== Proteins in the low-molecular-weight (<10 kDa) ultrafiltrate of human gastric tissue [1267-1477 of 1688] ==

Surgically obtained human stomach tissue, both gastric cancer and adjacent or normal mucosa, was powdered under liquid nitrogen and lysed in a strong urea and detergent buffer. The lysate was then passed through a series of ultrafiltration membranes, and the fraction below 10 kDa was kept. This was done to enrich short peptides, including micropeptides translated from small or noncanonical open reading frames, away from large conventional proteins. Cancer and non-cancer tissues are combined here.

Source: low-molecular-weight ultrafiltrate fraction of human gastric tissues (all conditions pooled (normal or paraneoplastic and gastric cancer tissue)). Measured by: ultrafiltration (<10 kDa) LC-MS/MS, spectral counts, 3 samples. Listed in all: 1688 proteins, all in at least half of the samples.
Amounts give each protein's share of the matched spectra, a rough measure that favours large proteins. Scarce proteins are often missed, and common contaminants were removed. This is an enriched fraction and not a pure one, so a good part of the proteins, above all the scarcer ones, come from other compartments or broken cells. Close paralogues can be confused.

1267. COPZ1 Coatomer subunit zeta-1: 140 ppm, seen in 2 of 3, usual location: cytoplasm and Golgi
1268. PSMD13 26S proteasome non-ATPase regulatory subunit 13: 140 ppm, seen in 2 of 3
1269. CTSE Cathepsin E: 130 ppm, seen in 2 of 3, usual location: endosome
1270. S100A13 Protein S100-A13: 130 ppm, seen in 2 of 3, usual location: cytoplasm and secreted
1271. MRPL1 Large ribosomal subunit protein uL1m: 130 ppm, seen in 2 of 3, usual location: mitochondrion
1272. DNPH1 5-hydroxymethyl-dUMP N-hydrolase: 130 ppm, seen in 2 of 3, usual location: cytoplasm and nucleus
1273. DYNLL2 Dynein light chain 2, cytoplasmic: 130 ppm, seen in 2 of 3, usual location: cytoplasm and cytoskeleton
1274. MCEE Methylmalonyl-CoA epimerase, mitochondrial: 130 ppm, seen in 2 of 3, usual location: mitochondrion
1275. CTSZ Cathepsin Z: 130 ppm, seen in 2 of 3, usual location: lysosome
1276. NFU1 NFU1 iron-sulfur cluster scaffold homolog, mitochondrial: 130 ppm, seen in 2 of 3, usual location: mitochondrion and cytoplasm
1277. ETF1 Eukaryotic peptide chain release factor subunit 1: 130 ppm, seen in 2 of 3, usual location: cytoplasm
1278. DHRS7 Dehydrogenase/reductase SDR family member 7: 130 ppm, seen in 2 of 3, usual location: endoplasmic reticulum
1279. C9 Complement component C9: 130 ppm, seen in 2 of 3, usual location: secreted and target cell membrane
1280. NDUFA7 NADH dehydrogenase [ubiquinone] 1 alpha subcomplex subunit 7: 130 ppm, seen in 2 of 3, usual location: mitochondrion
1281. CTPS1 CTP synthase 1: 130 ppm, seen in 2 of 3, usual location: cytoplasm and cytosol
1282. H2BC26 Histone H2B type 3-B: 130 ppm, seen in 2 of 3, usual location: nucleus and chromosome
1283. STXBP2 Syntaxin-binding protein 2: 130 ppm, seen in 2 of 3
1284. VTA1 Vacuolar protein sorting-associated protein VTA1 homolog: 130 ppm, seen in 2 of 3, usual location: cytoplasm and endosome membrane
1285. UBQLN4 Ubiquilin-4: 130 ppm, seen in 2 of 3, usual location: nucleus and cytoplasm
1286. C11orf54 Ester hydrolase C11orf54: 130 ppm, seen in 2 of 3, usual location: nucleus and cytoplasm
1287. CZIB CXXC motif containing zinc binding protein: 130 ppm, seen in 2 of 3
1288. CELF2 CUGBP Elav-like family member 2: 130 ppm, seen in 2 of 3, usual location: nucleus and cytoplasm
1289. RANGAP1 Ran GTPase-activating protein 1: 130 ppm, seen in 2 of 3, usual location: cytoplasm and nucleus
1290. ARPC1B Actin-related protein 2/3 complex subunit 1B: 130 ppm, seen in 2 of 3, usual location: cytoplasm and cytoskeleton
1291. MPC2 Mitochondrial pyruvate carrier 2: 130 ppm, seen in 2 of 3, usual location: mitochondrion
1292. UBQLN2 Ubiquilin-2: 130 ppm, seen in 2 of 3, usual location: cytoplasm and nucleus
1293. EIF4E Eukaryotic translation initiation factor 4E: 130 ppm, seen in 2 of 3, usual location: cytoplasm and p-body
1294. CIRBP Cold-inducible RNA-binding protein: 130 ppm, seen in 2 of 3, usual location: nucleus and nucleoplasm
1295. NCLN BOS complex subunit NCLN: 130 ppm, seen in 2 of 3, usual location: endoplasmic reticulum
1296. HAGH Hydroxyacylglutathione hydrolase, mitochondrial: 130 ppm, seen in 2 of 3, usual location: mitochondrion and cytoplasm
1297. PSMD3 26S proteasome non-ATPase regulatory subunit 3: 130 ppm, seen in 2 of 3
1298. PSMD4 26S proteasome non-ATPase regulatory subunit 4: 130 ppm, seen in 2 of 3
1299. ILKAP Integrin-linked kinase-associated serine/threonine phosphatase 2C: 130 ppm, seen in 2 of 3, usual location: cytoplasm
1300. BLVRA Biliverdin reductase A: 130 ppm, seen in 2 of 3, usual location: cytoplasm and cytosol
1301. DERA Deoxyribose-phosphate aldolase: 130 ppm, seen in 2 of 3, usual location: cytoplasm and cytoplasmic granule
1302. BGN Biglycan: 130 ppm, seen in 2 of 3, usual location: secreted and extracellular space
1303. APMAP Adipocyte plasma membrane-associated protein: 130 ppm, seen in 2 of 3, usual location: membrane
1304. IL16 Pro-interleukin-16: 130 ppm, seen in 2 of 3, usual location: secreted and cytoplasm
1305. PLS1 Plastin-1: 130 ppm, seen in 2 of 3, usual location: cytoplasm and cell projection
1306. RTCA RNA 3'-terminal phosphate cyclase: 130 ppm, seen in 2 of 3, usual location: nucleus and nucleoplasm
1307. SHTN1 Shootin-1: 130 ppm, seen in 2 of 3, usual location: perikaryon and cell projection
1308. GFM1 Elongation factor G, mitochondrial: 130 ppm, seen in 2 of 3, usual location: mitochondrion
1309. ISOC1 Isochorismatase domain-containing protein 1: 130 ppm, seen in 2 of 3
1310. ALDOB Fructose-bisphosphate aldolase B: 130 ppm, seen in 2 of 3, usual location: cytoplasm and cytosol
1311. AP1B1 AP-1 complex subunit beta-1: 130 ppm, seen in 2 of 3, usual location: Golgi and cytoplasmic vesicle
1312. LARP1 La-related protein 1: 130 ppm, seen in 2 of 3, usual location: cytoplasm and cytoplasmic granule
1313. GART Trifunctional purine biosynthetic protein adenosine-3: 130 ppm, seen in 2 of 3
1314. VCAN Versican core protein: 130 ppm, seen in 2 of 3, usual location: secreted and extracellular space
1315. OPLAH 5-oxoprolinase: 130 ppm, seen in 2 of 3, usual location: cytoplasm and cytosol
1316. BDH2 Dehydrogenase/reductase SDR family member 6: 130 ppm, seen in 2 of 3, usual location: cytoplasm
1317. AHCYL1 S-adenosylhomocysteine hydrolase-like protein 1: 130 ppm, seen in 2 of 3, usual location: endoplasmic reticulum and cytoplasm
1318. LHPP Phospholysine phosphohistidine inorganic pyrophosphate phosphatase: 130 ppm, seen in 2 of 3, usual location: cytoplasm and nucleus
1319. EIF4A3 Eukaryotic initiation factor 4A-III: 130 ppm, seen in 2 of 3, usual location: nucleus and cytoplasm
1320. LSM8 U6 snRNA-associated Sm-like protein LSm8: 130 ppm, seen in 2 of 3, usual location: nucleus
1321. IGLV1-47 Immunoglobulin lambda variable 1-47: 120 ppm, seen in 2 of 3, usual location: secreted and cell membrane
1322. SRP68 Signal recognition particle subunit SRP68: 120 ppm, seen in 2 of 3, usual location: cytoplasm and nucleus
1323. CYP2S1 Cytochrome P450 2S1: 120 ppm, seen in 2 of 3, usual location: endoplasmic reticulum and microsome membrane
1324. LUC7L Putative RNA-binding protein Luc7-like 1: 120 ppm, seen in 2 of 3
1325. SERPINA7 Thyroxine-binding globulin: 120 ppm, seen in 2 of 3, usual location: secreted
1326. ATL3 Atlastin-3: 120 ppm, seen in 2 of 3, usual location: endoplasmic reticulum
1327. ASRGL1 Isoaspartyl peptidase/L-asparaginase: 120 ppm, seen in 2 of 3, usual location: cytoplasm
1328. LDHD Probable D-lactate dehydrogenase, mitochondrial: 120 ppm, seen in 2 of 3, usual location: mitochondrion
1329. ETFDH Electron transfer flavoprotein-ubiquinone oxidoreductase, mitochondrial: 120 ppm, seen in 2 of 3, usual location: mitochondrion
1330. SCARB2 Lysosome membrane protein 2: 120 ppm, seen in 2 of 3, usual location: lysosome
1331. SLIRP SRA stem-loop-interacting RNA-binding protein, mitochondrial: 120 ppm, seen in 2 of 3, usual location: mitochondrion and nucleus
1332. NFS1 Cysteine desulfurase: 120 ppm, seen in 2 of 3, usual location: mitochondrion and cytoplasm
1333. RAB6A Ras-related protein Rab-6A: 120 ppm, seen in 2 of 3, usual location: Golgi and cytoplasmic vesicle
1334. MPP1 55 kDa erythrocyte membrane protein: 120 ppm, seen in 2 of 3, usual location: cell membrane and cell projection
1335. TMOD1 Tropomodulin-1: 120 ppm, seen in 2 of 3, usual location: cytoplasm and cytoskeleton
1336. NUDC Nuclear migration protein nudC: 120 ppm, seen in 2 of 3, usual location: cytoplasm and cytoskeleton
1337. CASP7 Caspase-7: 120 ppm, seen in 2 of 3, usual location: cytoplasm and cytosol
1338. MRPL12 Large ribosomal subunit protein bL12m: 120 ppm, seen in 2 of 3, usual location: mitochondrion
1339. POLR2E DNA-directed RNA polymerases I, II, and III subunit RPABC1: 120 ppm, seen in 2 of 3, usual location: nucleus and nucleolus
1340. RPL35A Large ribosomal subunit protein eL33: 120 ppm, seen in 2 of 3, usual location: cytoplasm
1341. ITGA6 Integrin alpha-6: 120 ppm, seen in 2 of 3, usual location: cell membrane
1342. CST3 Cystatin-C: 120 ppm, seen in 2 of 3, usual location: secreted
1343. LSM3 U6 snRNA-associated Sm-like protein LSm3: 120 ppm, seen in 2 of 3, usual location: nucleus
1344. NUTF2 Nuclear transport factor 2: 120 ppm, seen in 2 of 3, usual location: cytoplasm and cytosol
1345. GNB1 Guanine nucleotide-binding protein G(I)/G(S)/G(T) subunit beta-1: 120 ppm, seen in 2 of 3
1346. KNG1 Kininogen-1: 120 ppm, seen in 2 of 3, usual location: secreted and extracellular space
1347. PITHD1 PITH domain-containing protein 1: 120 ppm, seen in 2 of 3, usual location: cytoplasm
1348. EML4 Echinoderm microtubule-associated protein-like 4: 120 ppm, seen in 2 of 3, usual location: cytoplasm and cytoskeleton
1349. SERPINF2 Alpha-2-antiplasmin: 120 ppm, seen in 2 of 3, usual location: secreted
1350. FKBP11 Peptidyl-prolyl cis-trans isomerase FKBP11: 120 ppm, seen in 2 of 3, usual location: membrane
1351. MARS1 Methionine--tRNA ligase, cytoplasmic: 120 ppm, seen in 2 of 3, usual location: cytoplasm and cytosol
1352. TOM1 Target of Myb1 membrane trafficking protein: 120 ppm, seen in 2 of 3, usual location: cytoplasm and endosome membrane
1353. DNM1L Dynamin-1-like protein: 120 ppm, seen in 2 of 3, usual location: cytoplasm and cytosol
1354. NHP2 H/ACA ribonucleoprotein complex subunit 2: 120 ppm, seen in 2 of 3, usual location: nucleus and nucleolus
1355. SEC61B Protein transport protein Sec61 subunit beta: 120 ppm, seen in 2 of 3, usual location: endoplasmic reticulum
1356. GAR1 H/ACA ribonucleoprotein complex subunit 1: 120 ppm, seen in 2 of 3, usual location: nucleus and nucleolus
1357. CD14 Monocyte differentiation antigen CD14: 120 ppm, seen in 2 of 3, usual location: cell membrane and secreted
1358. SORBS3 Vinexin: 120 ppm, seen in 2 of 3, usual location: cell junction and cytoplasm
1359. P4HA1 Prolyl 4-hydroxylase subunit alpha-1: 120 ppm, seen in 2 of 3, usual location: endoplasmic reticulum
1360. CORO1B Coronin-1B: 120 ppm, seen in 2 of 3, usual location: cytoplasm and cytoskeleton
1361. PPM1A Protein phosphatase 1A: 120 ppm, seen in 2 of 3, usual location: nucleus and cytoplasm
1362. SNRPB Small nuclear ribonucleoprotein-associated proteins B and B': 120 ppm, seen in 2 of 3, usual location: cytoplasm and cytosol
1363. LSP1 Lymphocyte-specific protein 1: 120 ppm, seen in 2 of 3, usual location: cell membrane
1364. GLTP Glycolipid transfer protein: 110 ppm, seen in 2 of 3, usual location: cytoplasm
1365. MGST3 Glutathione S-transferase 3, mitochondrial: 110 ppm, seen in 2 of 3, usual location: mitochondrion
1366. HDGFL3 Hepatoma-derived growth factor-related protein 3: 110 ppm, seen in 2 of 3, usual location: nucleus
1367. TSG101 Tumor susceptibility gene 101 protein: 110 ppm, seen in 2 of 3, usual location: cytoplasm and early endosome membrane
1368. MRPL47 Large ribosomal subunit protein uL29m: 110 ppm, seen in 2 of 3, usual location: mitochondrion
1369. ISCA2 Iron-sulfur cluster assembly 2 homolog, mitochondrial: 110 ppm, seen in 2 of 3, usual location: mitochondrion
1370. CLN5 Bis(monoacylglycero)phosphate synthase CLN5: 110 ppm, seen in 2 of 3, usual location: lysosome and membrane
1371. STX5 Syntaxin-5: 110 ppm, seen in 2 of 3, usual location: endoplasmic reticulum and Golgi
1372. LAMP1 Lysosome-associated membrane glycoprotein 1: 110 ppm, seen in 2 of 3, usual location: lysosome and endosome membrane
1373. UQCRQ Cytochrome b-c1 complex subunit 8: 110 ppm, seen in 2 of 3, usual location: mitochondrion
1374. DPP7 Dipeptidyl peptidase 2: 110 ppm, seen in 2 of 3, usual location: lysosome and cytoplasmic vesicle
1375. DAB2 Disabled homolog 2: 110 ppm, seen in 2 of 3, usual location: cytoplasm and cytoplasmic vesicle
1376. NDUFA2 NADH dehydrogenase [ubiquinone] 1 alpha subcomplex subunit 2: 110 ppm, seen in 2 of 3, usual location: mitochondrion
1377. PLCB3 1-phosphatidylinositol 4,5-bisphosphate phosphodiesterase beta-3: 110 ppm, seen in 2 of 3, usual location: cytoplasm and membrane
1378. NENF Neudesin: 110 ppm, seen in 2 of 3, usual location: secreted and extracellular space
1379. TMED9 Transmembrane emp24 domain-containing protein 9: 110 ppm, seen in 2 of 3, usual location: endoplasmic reticulum and Golgi
1380. NNT NAD(P) transhydrogenase, mitochondrial: 110 ppm, seen in 2 of 3, usual location: mitochondrion
1381. CYSTM1 Cysteine-rich and transmembrane domain-containing protein 1: 110 ppm, seen in 2 of 3, usual location: membrane
1382. MRPL22 Large ribosomal subunit protein uL22m: 110 ppm, seen in 2 of 3, usual location: mitochondrion
1383. SF3B6 Splicing factor 3B subunit 6: 110 ppm, seen in 2 of 3, usual location: nucleus
1384. ANXA7 Annexin A7: 110 ppm, seen in 2 of 3
1385. RIDA 2-iminobutanoate/2-iminopropanoate deaminase: 110 ppm, seen in 2 of 3, usual location: cytoplasm and nucleus
1386. NCF1B Putative neutrophil cytosol factor 1B: 110 ppm, seen in 2 of 3, usual location: cytoplasm
1387. CD44 CD44 antigen: 110 ppm, seen in 2 of 3, usual location: cell membrane and cell projection
1388. CHMP2A Charged multivesicular body protein 2a: 110 ppm, seen in 2 of 3, usual location: late endosome membrane and nucleus
1389. AIP AH receptor-interacting protein: 110 ppm, seen in 2 of 3, usual location: cytoplasm
1390. ANG Angiogenin: 110 ppm, seen in 2 of 3, usual location: secreted and nucleus
1391. AGFG1 Arf-GAP domain and FG repeat-containing protein 1: 110 ppm, seen in 2 of 3, usual location: nucleus and cytoplasmic vesicle
1392. STUB1 E3 ubiquitin-protein ligase CHIP: 110 ppm, seen in 2 of 3, usual location: cytoplasm and nucleus
1393. MRPS23 Small ribosomal subunit protein mS23: 110 ppm, seen in 2 of 3, usual location: mitochondrion
1394. NT5C3A Cytosolic 5'-nucleotidase 3A: 110 ppm, seen in 2 of 3, usual location: cytoplasm and endoplasmic reticulum
1395. ITPA Inosine triphosphate pyrophosphatase: 110 ppm, seen in 2 of 3, usual location: cytoplasm
1396. IGBP1 Immunoglobulin-binding protein 1: 110 ppm, seen in 2 of 3, usual location: cytoplasm
1397. CSE1L Exportin-2: 110 ppm, seen in 2 of 3, usual location: cytoplasm and nucleus
1398. CHMP3 Charged multivesicular body protein 3: 110 ppm, seen in 2 of 3, usual location: cytoplasm and cytosol
1399. NDUFS8 NADH dehydrogenase [ubiquinone] iron-sulfur protein 8, mitochondrial: 110 ppm, seen in 2 of 3, usual location: mitochondrion
1400. ACSS2 Acetyl-coenzyme A synthetase, cytoplasmic: 110 ppm, seen in 2 of 3, usual location: cytoplasm and cytosol
1401. GNA11 Guanine nucleotide-binding protein subunit alpha-11: 110 ppm, seen in 2 of 3, usual location: cell membrane and cytoplasm
1402. ABI1 Abl interactor 1: 110 ppm, seen in 2 of 3, usual location: cytoplasm and nucleus
1403. KLC4 Kinesin light chain 4: 110 ppm, seen in 2 of 3, usual location: cytoplasm and cytoskeleton
1404. SRSF11 Serine/arginine-rich splicing factor 11: 110 ppm, seen in 2 of 3, usual location: nucleus
1405. COPS6 COP9 signalosome complex subunit 6: 110 ppm, seen in 2 of 3, usual location: nucleus and cytoplasm
1406. CTNNB1 Catenin beta-1: 110 ppm, seen in 2 of 3, usual location: cytoplasm and nucleus
1407. MTCH2 Mitochondrial carrier homolog 2: 110 ppm, seen in 2 of 3, usual location: mitochondrion
1408. PSMD12 26S proteasome non-ATPase regulatory subunit 12: 110 ppm, seen in 2 of 3
1409. RALB Ras-related protein Ral-B: 110 ppm, seen in 2 of 3, usual location: cell membrane and midbody
1410. DNAJA2 DnaJ homolog subfamily A member 2: 110 ppm, seen in 2 of 3, usual location: membrane
1411. PSMD10 26S proteasome non-ATPase regulatory subunit 10: 110 ppm, seen in 2 of 3, usual location: cytoplasm and nucleus
1412. BCAS1 Breast carcinoma-amplified sequence 1: 110 ppm, seen in 2 of 3, usual location: cytoplasm
1413. CTBP2 C-terminal-binding protein 2: 110 ppm, seen in 2 of 3, usual location: nucleus and synapse
1414. DAD1 Dolichyl-diphosphooligosaccharide--protein glycosyltransferase subunit DAD1: 110 ppm, seen in 2 of 3, usual location: endoplasmic reticulum
1415. NQO2 Ribosyldihydronicotinamide dehydrogenase [quinone]: 110 ppm, seen in 2 of 3, usual location: cytoplasm
1416. PSMD14 26S proteasome non-ATPase regulatory subunit 14: 110 ppm, seen in 2 of 3
1417. SEC11A Signal peptidase complex catalytic subunit SEC11A: 110 ppm, seen in 2 of 3, usual location: endoplasmic reticulum
1418. DYNC1I2 Cytoplasmic dynein 1 intermediate chain 2: 110 ppm, seen in 2 of 3, usual location: cytoplasm and cytoskeleton
1419. PYGL Glycogen phosphorylase, liver form: 110 ppm, seen in 2 of 3, usual location: cytoplasm and cytosol
1420. CRYL1 Lambda-crystallin homolog: 110 ppm, seen in 2 of 3, usual location: cytoplasm
1421. CMBL Carboxymethylenebutenolidase homolog: 110 ppm, seen in 2 of 3, usual location: cytoplasm and cytosol
1422. LZIC Protein LZIC: 110 ppm, seen in 2 of 3
1423. GPD1L Glycerol-3-phosphate dehydrogenase 1-like protein: 110 ppm, seen in 2 of 3, usual location: cytoplasm
1424. PLD3 5'-3' exonuclease PLD3: 110 ppm, seen in 2 of 3, usual location: endoplasmic reticulum and lysosome
1425. PDXK Pyridoxal kinase: 110 ppm, seen in 2 of 3, usual location: cytoplasm and cytosol
1426. PUDP Pseudouridine-5'-phosphatase: 110 ppm, seen in 2 of 3
1427. SCRN1 Secernin-1: 110 ppm, seen in 2 of 3, usual location: cytoplasm
1428. PITPNB Phosphatidylinositol transfer protein beta isoform: 110 ppm, seen in 2 of 3, usual location: Golgi and endoplasmic reticulum
1429. TUBG1 Tubulin gamma-1 chain: 110 ppm, seen in 2 of 3, usual location: cytoplasm and cytoskeleton
1430. POR NADPH--cytochrome P450 reductase: 110 ppm, seen in 2 of 3, usual location: endoplasmic reticulum
1431. PCNA Proliferating cell nuclear antigen: 110 ppm, seen in 2 of 3, usual location: nucleus
1432. UROD Uroporphyrinogen decarboxylase: 110 ppm, seen in 2 of 3, usual location: cytoplasm and cytosol
1433. CTSH Pro-cathepsin H: 110 ppm, seen in 2 of 3, usual location: lysosome
1434. NUDT21 Cleavage and polyadenylation specificity factor subunit 5: 110 ppm, seen in 2 of 3, usual location: nucleus and cytoplasm
1435. GSTZ1 Maleylacetoacetate isomerase: 110 ppm, seen in 2 of 3, usual location: cytoplasm
1436. VSIG2 V-set and immunoglobulin domain-containing protein 2: 100 ppm, seen in 2 of 3, usual location: membrane
1437. PACS1 Phosphofurin acidic cluster sorting protein 1: 100 ppm, seen in 2 of 3, usual location: Golgi
1438. APOOL MICOS complex subunit MIC27: 100 ppm, seen in 2 of 3, usual location: mitochondrion
1439. PDZD11 PDZ domain-containing protein 11: 100 ppm, seen in 2 of 3, usual location: secreted and cytoplasm
1440. PAFAH1B3 Platelet-activating factor acetylhydrolase IB subunit alpha1: 100 ppm, seen in 2 of 3, usual location: cytoplasm
1441. SCRIB Protein scribble homolog: 100 ppm, seen in 2 of 3, usual location: cell membrane and cell junction
1442. MRPL49 Large ribosomal subunit protein mL49: 100 ppm, seen in 2 of 3, usual location: mitochondrion
1443. SH3GL1 Endophilin-A2: 100 ppm, seen in 2 of 3, usual location: cytoplasm and early endosome membrane
1444. CGN Cingulin: 100 ppm, seen in 2 of 3, usual location: cell junction and tight junction
1445. NUDT9 ADP-ribose pyrophosphatase, mitochondrial: 100 ppm, seen in 2 of 3, usual location: mitochondrion
1446. MRPL46 Large ribosomal subunit protein mL46: 100 ppm, seen in 2 of 3, usual location: mitochondrion
1447. SH3GLB1 Endophilin-B1: 100 ppm, seen in 2 of 3, usual location: cytoplasm and Golgi
1448. ANP32B Acidic leucine-rich nuclear phosphoprotein 32 family member B: 100 ppm, seen in 2 of 3, usual location: nucleus and cytoplasm
1449. RAB21 Ras-related protein Rab-21: 100 ppm, seen in 2 of 3, usual location: endoplasmic reticulum and Golgi
1450. AMBP Protein AMBP: 100 ppm, seen in 2 of 3, usual location: secreted and endoplasmic reticulum
1451. CD63 CD63 antigen: 100 ppm, seen in 2 of 3, usual location: cell membrane and lysosome
1452. CTSA Lysosomal protective protein: 100 ppm, seen in 2 of 3, usual location: lysosome
1453. SRP9 Signal recognition particle 9 kDa protein: 100 ppm, seen in 2 of 3, usual location: cytoplasm
1454. HDHD2 Haloacid dehalogenase-like hydrolase domain-containing protein 2: 100 ppm, seen in 2 of 3
1455. AAMDC Mth938 domain-containing protein: 100 ppm, seen in 2 of 3, usual location: cytoplasm
1456. TMT1A Thiol S-methyltransferase TMT1A: 100 ppm, seen in 2 of 3, usual location: lipid droplet and endoplasmic reticulum
1457. UQCR10 Cytochrome b-c1 complex subunit 9: 100 ppm, seen in 2 of 3, usual location: mitochondrion
1458. PROCR Endothelial protein C receptor: 100 ppm, seen in 2 of 3, usual location: membrane
1459. UFC1 Ubiquitin-fold modifier-conjugating enzyme 1: 100 ppm, seen in 2 of 3
1460. MTRES1 Mitochondrial transcription rescue factor 1: 100 ppm, seen in 2 of 3, usual location: mitochondrion
1461. ADPRS ADP-ribosylhydrolase ARH3: 100 ppm, seen in 2 of 3, usual location: nucleus and cytoplasm
1462. DSTN Destrin: 100 ppm, seen in 2 of 3
1463. CAPRIN1 Caprin-1: 100 ppm, seen in 2 of 3, usual location: cytoplasm and cytoplasmic ribonucleoprotein granule
1464. PSME3 Proteasome activator complex subunit 3: 100 ppm, seen in 2 of 3, usual location: nucleus and cytoplasm
1465. GLRX3 Glutaredoxin-3: 100 ppm, seen in 2 of 3, usual location: cytoplasm and cytosol
1466. HEBP2 Heme-binding protein 2: 100 ppm, seen in 2 of 3, usual location: cytoplasm and mitochondrion
1467. RPL29 Large ribosomal subunit protein eL29: 100 ppm, seen in 2 of 3, usual location: cytoplasm
1468. DLG3 Disks large homolog 3: 100 ppm, seen in 2 of 3
1469. HID1 Protein HID1: 100 ppm, seen in 2 of 3, usual location: cytoplasm and Golgi
1470. CDC73 Parafibromin: 100 ppm, seen in 2 of 3, usual location: nucleus
1471. MCM2 DNA replication licensing factor MCM2: 100 ppm, seen in 2 of 3, usual location: nucleus and chromosome
1472. HLA-DRA HLA class II histocompatibility antigen, DR alpha chain: 100 ppm, seen in 2 of 3, usual location: cell membrane and endoplasmic reticulum
1473. DENR Density-regulated protein: 100 ppm, seen in 2 of 3, usual location: cytoplasm
1474. NCK1 SH2/SH3 adapter protein NCK1: 100 ppm, seen in 2 of 3, usual location: cytoplasm and endoplasmic reticulum
1475. EIF1AY Eukaryotic translation initiation factor 1A, Y-chromosomal: 100 ppm, seen in 2 of 3, usual location: cytoplasm
1476. TUBB2A Tubulin beta-2A chain: 100 ppm, seen in 2 of 3, usual location: cytoplasm and cytoskeleton
1477. RPS23 Small ribosomal subunit protein uS12: 100 ppm, seen in 2 of 3, usual location: cytoplasm and cytosol